Pseudomonas aeruginosa icp Inhibitor of cysteine peptidase [Q9I5G0]

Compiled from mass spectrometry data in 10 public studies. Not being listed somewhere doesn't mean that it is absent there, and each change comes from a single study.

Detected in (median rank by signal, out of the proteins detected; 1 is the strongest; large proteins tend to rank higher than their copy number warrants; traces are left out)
- cultured cells	rank 1200 of 3500 (8 studies, middle half 980 to 1600)
- intracellular in epithelial cells (Pseudomonas aeruginosa with Homo sapiens)	rank 2600 of 4200 (1 study)
- cultured cells (Pseudomonas aeruginosa with Pseudomonas phage WCHPA-P1)	rank 2300 of 3400 (1 study)

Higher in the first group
- carbenicillin (4 h) vs untreated 4 h control [Pseudomonas aeruginosa clinical isolate LESB58 grown in cation-adjusted Mueller-Hinton broth]: 2.1x (n=4)